# TG 17:1_18:2_22:6

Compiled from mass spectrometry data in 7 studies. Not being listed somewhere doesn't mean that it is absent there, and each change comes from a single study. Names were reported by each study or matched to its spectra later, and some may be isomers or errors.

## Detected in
* liver (Mus musculus)	4 studies
* ear skin (Mus musculus)	2 studies
* whole body (Haemonchus contortus)	1 study
* brown adipose tissue (Mus musculus)	1 study
* kidney (Mus musculus)	1 study
* skeletal muscle (Mus musculus)	1 study
* liver tumor (Mus musculus)	1 study

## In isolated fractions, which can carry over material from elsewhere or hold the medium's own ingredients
* heart, mitochondria (Mus musculus)	1 study

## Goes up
* maternal LPS (12 h) vs vehicle — liver of female fetuses of C57BL/6JRj mice at gestation day 17 — 2.2-fold (n=8)

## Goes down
* Spade vs wild type at 8 weeks — ear skin of mice at 8 weeks of age — 1.7-fold (n=4)
* Spade vs wild type at 10 weeks — ear skin of mice at 10 weeks of age — 2.5-fold (n=3)